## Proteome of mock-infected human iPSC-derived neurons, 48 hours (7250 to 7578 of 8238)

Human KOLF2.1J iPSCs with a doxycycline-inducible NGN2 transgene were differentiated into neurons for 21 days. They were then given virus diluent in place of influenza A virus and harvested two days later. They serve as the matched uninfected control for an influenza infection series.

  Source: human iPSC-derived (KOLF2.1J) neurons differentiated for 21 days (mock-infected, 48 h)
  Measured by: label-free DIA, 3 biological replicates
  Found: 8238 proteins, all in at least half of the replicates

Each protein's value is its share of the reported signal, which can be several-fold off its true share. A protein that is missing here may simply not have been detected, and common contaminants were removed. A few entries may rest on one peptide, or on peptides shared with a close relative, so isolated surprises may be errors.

7250. KAT5, Histone acetyltransferase KAT5 | 2.1 ppm
7251. HMGN1, Non-histone chromosomal protein HMG-14 | 2.1 ppm
7252. FGF18, Fibroblast growth factor 18 | 2.1 ppm
7253. ZNF8, Zinc finger protein 8 | 2.1 ppm
7254. APPBP2, Amyloid protein-binding protein 2 | 2.1 ppm
7255. TRAK2, Trafficking kinesin-binding protein 2 | 2.1 ppm
7256. PDLIM1, PDZ and LIM domain protein 1 | 2.1 ppm
7257. JAK2, Tyrosine-protein kinase JAK2 | 2.1 ppm
7258. NGDN, Neuroguidin | 2.1 ppm
7259. SEMA5B, Semaphorin-5B | 2.1 ppm
7260. TMF1, TATA element modulatory factor | 2.1 ppm
7261. ALKBH1, Nucleic acid dioxygenase ALKBH1 | 2.1 ppm
7262. PTPN3, Tyrosine-protein phosphatase non-receptor type 3 | 2.1 ppm
7263. CACUL1, CDK2-associated and cullin domain-containing protein 1 | 2.1 ppm
7264. CDK5R2, Cyclin-dependent kinase 5 activator 2 | 2.1 ppm
7265. OTX1/OTX2, Homeobox protein OTX1 | 2.1 ppm
7266. IMMP1L, Mitochondrial inner membrane protease subunit 1 | 2.1 ppm
7267. RCBTB2, RCC1 and BTB domain-containing protein 2 | 2 ppm
7268. KLF12, Krueppel-like factor 12 | 2 ppm
7269. CHD5, Chromodomain-helicase-DNA-binding protein 5 | 2 ppm
7270. HSCB, Iron-sulfur cluster co-chaperone protein HscB | 2 ppm
7271. ZBED5, Zinc finger BED domain-containing protein 5 | 2 ppm
7272. GALM, Galactose mutarotase | 2 ppm
7273. CHEK1, Serine/threonine-protein kinase Chk1 | 2 ppm
7274. FSTL4, Follistatin-related protein 4 | 2 ppm
7275. SLC9A9, Sodium/hydrogen exchanger 9 | 2 ppm
7276. SESN1, Sestrin-1 | 2 ppm
7277. ATG14, Beclin 1-associated autophagy-related key regulator | 2 ppm
7278. DDA1, DET1- and DDB1-associated protein 1 | 2 ppm
7279. FOXRED2, FAD-dependent oxidoreductase domain-containing protein 2 | 2 ppm
7280. SALL1, Sal-like protein 1 | 2 ppm
7281. UBE2T, Ubiquitin-conjugating enzyme E2 T | 2 ppm
7282. TLL2/BMP1, Tolloid-like protein 2 | 2 ppm
7283. GJC1, Gap junction gamma-1 protein | 2 ppm
7284. RELL2, RELT-like protein 2 | 2 ppm
7285. C1orf122, Uncharacterized protein C1orf122 | 2 ppm
7286. SZRD1, SUZ RNA-binding domain-containing | 2 ppm
7287. DNAJB7, DnaJ homolog subfamily B member 7 | 2 ppm
7288. STX4, Syntaxin-4 | 2 ppm
7289. LRRC8B, Volume-regulated anion channel subunit LRRC8B | 2 ppm
7290. ZFP37, Zinc finger protein 37 homolog | 2 ppm
7291. FARP2, FERM, ARHGEF and pleckstrin domain-containing protein 2 | 2 ppm
7292. PNISR, Arginine/serine-rich protein PNISR | 2 ppm
7293. SLC17A7, Vesicular glutamate transporter 1 | 2 ppm
7294. UBE2S, Ubiquitin-conjugating enzyme E2 S | 2 ppm
7295. ZC3H8, Zinc finger CCCH domain-containing protein 8 | 2 ppm
7296. SEMA3A, Semaphorin-3A | 2 ppm
7297. ARHGAP26, Rho GTPase-activating protein 26 | 2 ppm
7298. TFDP1/TFDP2, Transcription factor Dp-1 | 2 ppm
7299. PAG1, Phosphoprotein associated with glycosphingolipid-enriched microdomains 1 | 2 ppm
7300. C1orf50, Uncharacterized protein C1orf50 | 2 ppm
7301. JPH3, Junctophilin-3 | 2 ppm
7302. TMEM248, Transmembrane protein 248 | 2 ppm
7303. POLR2K, DNA-directed RNA polymerases I, II, and III subunit RPABC4 | 2 ppm
7304. GNA14, Guanine nucleotide-binding protein subunit alpha-14 | 2 ppm
7305. FAM98C, Protein FAM98C | 2 ppm
7306. CHAF1B, Chromatin assembly factor 1 subunit B | 2 ppm
7307. CNGA3, Cyclic nucleotide-gated channel alpha-3 | 2 ppm
7308. NATD1, Protein NATD1 | 2 ppm
7309. ADNP2, Activity-dependent neuroprotector homeobox protein 2 | 2 ppm
7310. PPP2R3A/PPP2R3B, Serine/threonine-protein phosphatase 2A regulatory subunit B'' subunit alpha | 2 ppm
7311. NAF1, H/ACA ribonucleoprotein complex non-core subunit NAF1 | 2 ppm
7312. CHST12, Carbohydrate sulfotransferase 12 | 2 ppm
7313. SLC31A1, High affinity copper uptake protein 1 | 2 ppm
7314. NEK4, Serine/threonine-protein kinase Nek4 | 2 ppm
7315. KLHL15, Kelch-like protein 15 | 1.9 ppm
7316. SYCE3, Synaptonemal complex central element protein 3 | 1.9 ppm
7317. BSDC1, BSD domain-containing protein 1 | 1.9 ppm
7318. CENPC, Centromere protein C | 1.9 ppm
7319. DDX31, ATP-dependent DNA helicase DDX31 | 1.9 ppm
7320. TMEM260, Protein O-mannosyl-transferase TMEM260 | 1.9 ppm
7321. GEMIN2, Gem-associated protein 2 | 1.9 ppm
7322. EAF1, ELL-associated factor 1 | 1.9 ppm
7323. TIGD1, Tigger transposable element-derived protein 1 | 1.9 ppm
7324. SGCB, Beta-sarcoglycan | 1.9 ppm
7325. S100A13, Protein S100-A13 | 1.9 ppm
7326. MCRS1, Microspherule protein 1 | 1.9 ppm
7327. NQO1, NAD(P)H dehydrogenase [quinone] 1 | 1.9 ppm
7328. POLA1, DNA polymerase alpha catalytic subunit | 1.9 ppm
7329. PPARD, Peroxisome proliferator-activated receptor delta | 1.9 ppm
7330. CNTN6, Contactin-6 | 1.9 ppm
7331. WRAP73, WD repeat-containing protein WRAP73 | 1.9 ppm
7332. LOXL1, Lysyl oxidase homolog 1 | 1.9 ppm
7333. HTRA1, Serine protease HTRA1 | 1.9 ppm
7334. TRAF7, E3 ubiquitin-protein ligase TRAF7 | 1.9 ppm
7335. EAPP, E2F-associated phosphoprotein | 1.9 ppm
7336. PDCD7, Programmed cell death protein 7 | 1.9 ppm
7337. TRIM37, E3 ubiquitin-protein ligase TRIM37 | 1.9 ppm
7338. C1QL1, C1q-related factor | 1.9 ppm
7339. CDK5RAP1, Mitochondrial tRNA methylthiotransferase CDK5RAP1 | 1.9 ppm
7340. YJU2B, Probable splicing factor YJU2B | 1.9 ppm
7341. DGKB, Diacylglycerol kinase beta | 1.9 ppm
7342. ZNHIT3, Zinc finger HIT domain-containing protein 3 | 1.9 ppm
7343. EIF2D, Eukaryotic translation initiation factor 2D | 1.9 ppm
7344. GAS2L3, GAS2-like protein 3 | 1.9 ppm
7345. TIRAP, Toll/interleukin-1 receptor domain-containing adapter protein | 1.9 ppm
7346. TMCC3, Transmembrane and coiled-coil domain protein 3 | 1.9 ppm
7347. ZNF250, Zinc finger protein 250 | 1.9 ppm
7348. DSCAM, Cell adhesion molecule DSCAM | 1.9 ppm
7349. FPGS, Folylpolyglutamate synthase, mitochondrial | 1.9 ppm
7350. XPA, DNA repair protein complementing XP-A cells | 1.9 ppm
7351. PRTG, Protogenin | 1.9 ppm
7352. TADA1, Transcriptional adapter 1 | 1.9 ppm
7353. GTF2IRD1, General transcription factor II-I repeat domain-containing protein 1 | 1.9 ppm
7354. CCDC186, Coiled-coil domain-containing protein 186 | 1.9 ppm
7355. TESK1, Dual specificity testis-specific protein kinase 1 | 1.9 ppm
7356. ZNF143, Zinc finger protein 143 | 1.9 ppm
7357. ZNF771, Zinc finger protein 771 | 1.9 ppm
7358. SLC35C2, Solute carrier family 35 member C2 | 1.9 ppm
7359. TMUB2, Transmembrane and ubiquitin-like domain-containing protein 2 | 1.9 ppm
7360. CEP131, Centrosomal protein of 131 kDa | 1.9 ppm
7361. COL4A2, Collagen alpha-2(IV) chain | 1.9 ppm
7362. ARHGEF10, Rho guanine nucleotide exchange factor 10 | 1.9 ppm
7363. ZFAND5, AN1-type zinc finger protein 5 | 1.9 ppm
7364. DNAJA4, DnaJ homolog subfamily A member 4 | 1.9 ppm
7365. SCG5, Neuroendocrine protein 7B2 | 1.9 ppm
7366. TH, Tyrosine 3-monooxygenase | 1.8 ppm
7367. TYRO3, Tyrosine-protein kinase receptor TYRO3 | 1.8 ppm
7368. POLR2J, DNA-directed RNA polymerase II subunit RPB11-a | 1.8 ppm
7369. MAVS, Mitochondrial antiviral-signaling protein | 1.8 ppm
7370. KCNT2, Potassium channel subfamily T member 2 | 1.8 ppm
7371. GLRB, Glycine receptor subunit beta | 1.8 ppm
7372. TTC17, Tetratricopeptide repeat protein 17 | 1.8 ppm
7373. NPRL2, GATOR1 complex protein NPRL2 | 1.8 ppm
7374. FEM1A, Protein fem-1 homolog A | 1.8 ppm
7375. DRGX, Dorsal root ganglia homeobox protein | 1.8 ppm
7376. TSSC4, U5 small nuclear ribonucleoprotein TSSC4 | 1.8 ppm
7377. FOXO3, Forkhead box protein O3 | 1.8 ppm
7378. NYNRIN, Protein NYNRIN | 1.8 ppm
7379. TENM1, Teneurin-1 | 1.8 ppm
7380. NUDT18, 8-oxo-dGDP phosphatase NUDT18 | 1.8 ppm
7381. SLC37A1, Glucose-6-phosphate exchanger SLC37A1 | 1.8 ppm
7382. USP6NL, USP6 N-terminal-like protein | 1.8 ppm
7383. ZNF189, Zinc finger protein 189 | 1.8 ppm
7384. TERF1, Telomeric repeat-binding factor 1 | 1.8 ppm
7385. ZSCAN18, Zinc finger and SCAN domain-containing protein 18 | 1.8 ppm
7386. PHF10, PHD finger protein 10 | 1.8 ppm
7387. UNC80, Protein unc-80 homolog | 1.8 ppm
7388. RPAP2, Putative RNA polymerase II subunit B1 CTD phosphatase RPAP2 | 1.8 ppm
7389. COX14, Cytochrome c oxidase assembly protein COX14 | 1.8 ppm
7390. KMT2C, Histone-lysine N-methyltransferase 2C | 1.8 ppm
7391. SAP30, Histone deacetylase complex subunit SAP30 | 1.8 ppm
7392. RNASEH1, Ribonuclease H1 | 1.8 ppm
7393. BAG4, BAG family molecular chaperone regulator 4 | 1.8 ppm
7394. ING5, Inhibitor of growth protein 5 | 1.8 ppm
7395. PNCK, Calcium/calmodulin-dependent protein kinase type 1B | 1.8 ppm
7396. TRO, Trophinin | 1.8 ppm
7397. PCDHB7, Protocadherin beta-7 | 1.8 ppm
7398. B3GNT2, N-acetyllactosaminide beta-1,3-N-acetylglucosaminyltransferase 2 | 1.8 ppm
7399. SLC29A3, Equilibrative nucleoside transporter 3 | 1.8 ppm
7400. KDM6A, Lysine-specific demethylase 6A | 1.8 ppm
7401. KLHDC9, Kelch domain-containing protein 9 | 1.8 ppm
7402. DIPK1A, Divergent protein kinase domain 1A | 1.8 ppm
7403. A4GALT, Lactosylceramide 4-alpha-galactosyltransferase | 1.8 ppm
7404. SLC30A10, Calcium/manganese antiporter SLC30A10 | 1.8 ppm
7405. QSOX1, Sulfhydryl oxidase 1 | 1.8 ppm
7406. ASDURF, ASNSD1 upstream open reading frame protein | 1.8 ppm
7407. PCDHA9, Protocadherin alpha-9 | 1.8 ppm
7408. PBK, Lymphokine-activated killer T-cell-originated protein kinase | 1.8 ppm
7409. FAM135A, Protein FAM135A | 1.8 ppm
7410. KIF2C, Kinesin-like protein KIF2C | 1.8 ppm
7411. FBRSL1, Fibrosin-1-like protein | 1.8 ppm
7412. DNAJC14, DnaJ homolog subfamily C member 14 | 1.8 ppm
7413. HBEGF, Proheparin-binding EGF-like growth factor | 1.8 ppm
7414. AKAP5, A-kinase anchor protein 5 | 1.8 ppm
7415. NT5M, 5'(3')-deoxyribonucleotidase, mitochondrial | 1.7 ppm
7416. ZNF141/ZNF256/ZNF773/…, Zinc finger protein 141 | 1.7 ppm
7417. NBR1, Next to BRCA1 gene 1 protein | 1.7 ppm
7418. HSPBAP1, HSPB1-associated protein 1 | 1.7 ppm
7419. GPRIN2, G protein-regulated inducer of neurite outgrowth 2 | 1.7 ppm
7420. JMJD1C, Probable JmjC domain-containing histone demethylation protein 2C | 1.7 ppm
7421. FAM185A, Protein FAM185A | 1.7 ppm
7422. ATG4D, Cysteine protease ATG4D | 1.7 ppm
7423. SC5D, Lathosterol oxidase | 1.7 ppm
7424. DMAC2, Distal membrane-arm assembly complex protein 2 | 1.7 ppm
7425. ZMYM1, Zinc finger MYM-type protein 1 | 1.7 ppm
7426. ANKRD34A, Ankyrin repeat domain-containing protein 34A | 1.7 ppm
7427. SPRYD3, SPRY domain-containing protein 3 | 1.7 ppm
7428. RNF145, RING finger protein 145 | 1.7 ppm
7429. ARMCX4, Armadillo repeat-containing X-linked protein 4 | 1.7 ppm
7430. PLCD3, 1-phosphatidylinositol 4,5-bisphosphate phosphodiesterase delta-3 | 1.7 ppm
7431. ACSF2, Medium-chain acyl-CoA ligase ACSF2, mitochondrial | 1.7 ppm
7432. KCNJ11, ATP-sensitive inward rectifier potassium channel 11 | 1.7 ppm
7433. NSMAF, Protein FAN | 1.7 ppm
7434. CUEDC2, CUE domain-containing protein 2 | 1.7 ppm
7435. TPST2, Protein-tyrosine sulfotransferase 2 | 1.7 ppm
7436. CXCR4, C-X-C chemokine receptor type 4 | 1.7 ppm
7437. HIRIP3, HIRA-interacting protein 3 | 1.7 ppm
7438. SLC35A1, CMP-sialic acid transporter | 1.7 ppm
7439. ZNHIT2, Zinc finger HIT domain-containing protein 2 | 1.7 ppm
7440. IFT74, Intraflagellar transport protein 74 homolog | 1.7 ppm
7441. DUSP10, Dual specificity protein phosphatase 10 | 1.7 ppm
7442. RMI2, RecQ-mediated genome instability protein 2 | 1.7 ppm
7443. CRLF2, Cytokine receptor-like factor 2 | 1.7 ppm
7444. KCNQ3, Potassium voltage-gated channel subfamily KQT member 3 | 1.7 ppm
7445. PHF12, PHD finger protein 12 | 1.7 ppm
7446. VPS37B, Vacuolar protein sorting-associated protein 37B | 1.7 ppm
7447. TRIM65, E3 ubiquitin-protein ligase TRIM65 | 1.7 ppm
7448. WIPF3, WAS/WASL-interacting protein family member 3 | 1.7 ppm
7449. PCOLCE2, Procollagen C-endopeptidase enhancer 2 | 1.7 ppm
7450. SETD6, N-lysine methyltransferase SETD6 | 1.7 ppm
7451. USP54, Ubiquitin carboxyl-terminal hydrolase 54 | 1.7 ppm
7452. SRRM3, Serine/arginine repetitive matrix protein 3 | 1.7 ppm
7453. B3GALT1, Beta-1,3-galactosyltransferase 1 | 1.7 ppm
7454. RFTN1, Raftlin | 1.7 ppm
7455. CPNE9, Copine-9 | 1.7 ppm
7456. KIF18A, Kinesin-like protein KIF18A | 1.7 ppm
7457. IFNGR1, Interferon gamma receptor 1 | 1.7 ppm
7458. CABLES1, CDK5 and ABL1 enzyme substrate 1 | 1.7 ppm
7459. ADGRA3, Adhesion G protein-coupled receptor A3 | 1.7 ppm
7460. PARD6A, Partitioning defective 6 homolog alpha | 1.7 ppm
7461. ZNF664, Zinc finger protein 664 | 1.7 ppm
7462. EPC2, Enhancer of polycomb homolog 2 | 1.7 ppm
7463. CDS1, Phosphatidate cytidylyltransferase 1 | 1.7 ppm
7464. PNMA6A, Paraneoplastic antigen-like protein 6A | 1.7 ppm
7465. ZZZ3, ZZ-type zinc finger-containing protein 3 | 1.7 ppm
7466. PLEKHG3, Pleckstrin homology domain-containing family G member 3 | 1.7 ppm
7467. NDFIP2, NEDD4 family-interacting protein 2 | 1.7 ppm
7468. ITGB8, Integrin beta-8 | 1.7 ppm
7469. LENG9, Leukocyte receptor cluster member 9 | 1.6 ppm
7470. KIF11, Kinesin-like protein KIF11 | 1.6 ppm
7471. KLHDC3, Kelch domain-containing protein 3 | 1.6 ppm
7472. SDHAF2, Succinate dehydrogenase assembly factor 2, mitochondrial | 1.6 ppm
7473. TNC, Tenascin | 1.6 ppm
7474. ADRA2A, Alpha-2A adrenergic receptor | 1.6 ppm
7475. SHISA7, Protein shisa-7 | 1.6 ppm
7476. TRIP10, Cdc42-interacting protein 4 | 1.6 ppm
7477. SLC35E3, Solute carrier family 35 member E3 | 1.6 ppm
7478. RHOF, Rho-related GTP-binding protein RhoF | 1.6 ppm
7479. STAT6, Signal transducer and activator of transcription 6 | 1.6 ppm
7480. HSF1, Heat shock factor protein 1 | 1.6 ppm
7481. ZBTB46, Zinc finger and BTB domain-containing protein 46 | 1.6 ppm
7482. DIAPH2, Protein diaphanous homolog 2 | 1.6 ppm
7483. LPIN2, Phosphatidate phosphatase LPIN2 | 1.6 ppm
7484. ABCG4, ATP-binding cassette sub-family G member 4 | 1.6 ppm
7485. ZNF593, Zinc finger protein 593 | 1.6 ppm
7486. SPTB, Spectrin beta chain, erythrocytic | 1.6 ppm
7487. IL1RAPL1, Interleukin-1 receptor accessory protein-like 1 | 1.6 ppm
7488. PLPPR5, Phospholipid phosphatase-related protein type 5 | 1.6 ppm
7489. SLC35A2, UDP-galactose translocator | 1.6 ppm
7490. ZBTB47/ZNF652, Zinc finger and BTB domain-containing protein 47 | 1.6 ppm
7491. SLC26A11, Sodium-independent sulfate anion transporter | 1.6 ppm
7492. SPPL3, Signal peptide peptidase-like 3 | 1.6 ppm
7493. NCOA4, Nuclear receptor coactivator 4 | 1.6 ppm
7494. MFSD9, Major facilitator superfamily domain-containing protein 9 | 1.6 ppm
7495. ZRSR2P1/ZRSR2, U2 small nuclear ribonucleoprotein auxiliary factor 35 kDa subunit-related protein 1 | 1.6 ppm
7496. ESS2, Splicing factor ESS-2 homolog | 1.6 ppm
7497. VWA5B2, von Willebrand factor A domain-containing protein 5B2 | 1.6 ppm
7498. BRWD1, Bromodomain and WD repeat-containing protein 1 | 1.6 ppm
7499. MYT1L, Myelin transcription factor 1-like protein | 1.6 ppm
7500. LAMA1, Laminin subunit alpha-1 | 1.6 ppm
7501. SINHCAF, SIN3-HDAC complex-associated factor | 1.6 ppm
7502. HAPLN1, Hyaluronan and proteoglycan link protein 1 | 1.6 ppm
7503. DNAL1, Dynein axonemal light chain 1 | 1.6 ppm
7504. KATNBL1, KATNB1-like protein 1 | 1.6 ppm
7505. EFR3A, Protein EFR3 homolog A | 1.6 ppm
7506. TCTN3, Tectonic-3 | 1.6 ppm
7507. C19orf53, Leydig cell tumor 10 kDa protein homolog | 1.6 ppm
7508. CHFR, E3 ubiquitin-protein ligase CHFR | 1.6 ppm
7509. NFKBIL1, NF-kappa-B inhibitor-like protein 1 | 1.6 ppm
7510. RNASEH2B, Ribonuclease H2 subunit B | 1.6 ppm
7511. CCNL2, Cyclin-L2 | 1.6 ppm
7512. PIGH, Phosphatidylinositol N-acetylglucosaminyltransferase subunit H | 1.6 ppm
7513. PUS3, tRNA pseudouridine(38/39) synthase | 1.5 ppm
7514. CCNC, Cyclin-C | 1.5 ppm
7515. CA14, Carbonic anhydrase 14 | 1.5 ppm
7516. MARF1, Meiosis regulator and mRNA stability factor 1 | 1.5 ppm
7517. SERPINF1, Pigment epithelium-derived factor | 1.5 ppm
7518. ACAD11, Acyl-CoA dehydrogenase family member 11 | 1.5 ppm
7519. RBMX2, RNA-binding motif protein, X-linked 2 | 1.5 ppm
7520. PCDH11X/PCDH11Y, Protocadherin-11 X-linked | 1.5 ppm
7521. ST3GAL2, CMP-N-acetylneuraminate-beta-galactosamide-alpha-2,3-sialyltransferase 2 | 1.5 ppm
7522. DLL4, Delta-like protein 4 | 1.5 ppm
7523. ZNF384, Zinc finger protein 384 | 1.5 ppm
7524. IFI27L2, Interferon alpha-inducible protein 27-like protein 2 | 1.5 ppm
7525. NTN3, Netrin-3 | 1.5 ppm
7526. RUSC2, AP-4 complex accessory subunit RUSC2 | 1.5 ppm
7527. MKLN1, Muskelin | 1.5 ppm
7528. ZNF668, Zinc finger protein 668 | 1.5 ppm
7529. YDJC, Carbohydrate deacetylase | 1.5 ppm
7530. KCNK10, Potassium channel subfamily K member 10 | 1.5 ppm
7531. CALCOCO1, Calcium-binding and coiled-coil domain-containing protein 1 | 1.5 ppm
7532. MOSPD3, Motile sperm domain-containing protein 3 | 1.5 ppm
7533. TMEM14B/TMEM14DP, Transmembrane protein 14B | 1.5 ppm
7534. GPLD1, Phosphatidylinositol-glycan-specific phospholipase D | 1.5 ppm
7535. KLHL14, Kelch-like protein 14 | 1.5 ppm
7536. SIAH1, E3 ubiquitin-protein ligase SIAH1 | 1.5 ppm
7537. RWDD2A, RWD domain-containing protein 2A | 1.5 ppm
7538. PEX19, Peroxisomal biogenesis factor 19 | 1.5 ppm
7539. SLC44A1, Choline transporter-like protein 1 | 1.5 ppm
7540. PEX26, Peroxisome assembly protein 26 | 1.5 ppm
7541. TSR3, 18S rRNA aminocarboxypropyltransferase | 1.5 ppm
7542. SP3, Transcription factor Sp3 | 1.5 ppm
7543. CCDC149, Coiled-coil domain-containing protein 149 | 1.5 ppm
7544. PYGO2, Pygopus homolog 2 | 1.5 ppm
7545. TYSND1, Peroxisomal leader peptide-processing protease | 1.5 ppm
7546. SLC35A3, UDP-N-acetylglucosamine transporter | 1.5 ppm
7547. XYLT2, Xylosyltransferase 2 | 1.5 ppm
7548. ZNF195, Zinc finger protein 195 | 1.5 ppm
7549. FGD3, FYVE, RhoGEF and PH domain-containing protein 3 | 1.5 ppm
7550. CACNA1A, Voltage-dependent P/Q-type calcium channel subunit alpha-1A | 1.5 ppm
7551. Q6ZSR9, Uncharacterized protein FLJ45252 | 1.5 ppm
7552. GCC1, GRIP and coiled-coil domain-containing protein 1 | 1.5 ppm
7553. PAQR7, Membrane progestin receptor alpha | 1.5 ppm
7554. DHDDS, Dehydrodolichyl diphosphate synthase complex subunit DHDDS | 1.5 ppm
7555. IP6K2, Inositol hexakisphosphate kinase 2 | 1.5 ppm
7556. HS6ST2, Heparan-sulfate 6-O-sulfotransferase 2 | 1.5 ppm
7557. RASSF4, Ras association domain-containing protein 4 | 1.5 ppm
7558. ZCCHC12, Zinc finger CCHC domain-containing protein 12 | 1.5 ppm
7559. SDE2, Splicing regulator SDE2 | 1.5 ppm
7560. TASOR2, Protein TASOR 2 | 1.5 ppm
7561. ZMAT5, Zinc finger matrin-type protein 5 | 1.5 ppm
7562. RNF167, E3 ubiquitin-protein ligase RNF167 | 1.5 ppm
7563. MED4, Mediator of RNA polymerase II transcription subunit 4 | 1.5 ppm
7564. PCDHAC2, Protocadherin alpha-C2 | 1.5 ppm
7565. HLA-C, HLA class I histocompatibility antigen, C alpha chain | 1.5 ppm
7566. SLITRK5, SLIT and NTRK-like protein 5 | 1.5 ppm
7567. ALG14, UDP-N-acetylglucosamine transferase subunit ALG14 | 1.5 ppm
7568. ABCC10, ATP-binding cassette sub-family C member 10 | 1.5 ppm
7569. ZBTB7C, Zinc finger and BTB domain-containing protein 7C | 1.5 ppm
7570. LIN7B, Protein lin-7 homolog B | 1.4 ppm
7571. TIMELESS, Protein timeless homolog | 1.4 ppm
7572. TMTC2, Protein O-mannosyl-transferase TMTC2 | 1.4 ppm
7573. RIOK2, Serine/threonine-protein kinase RIO2 | 1.4 ppm
7574. POLA2, DNA polymerase alpha subunit B | 1.4 ppm
7575. REEP4, Receptor expression-enhancing protein 4 | 1.4 ppm
7576. IFT22, Intraflagellar transport protein 22 homolog | 1.4 ppm
7577. RENBP, N-acylglucosamine 2-epimerase | 1.4 ppm
7578. KIFC3, Kinesin-like protein KIFC3 | 1.4 ppm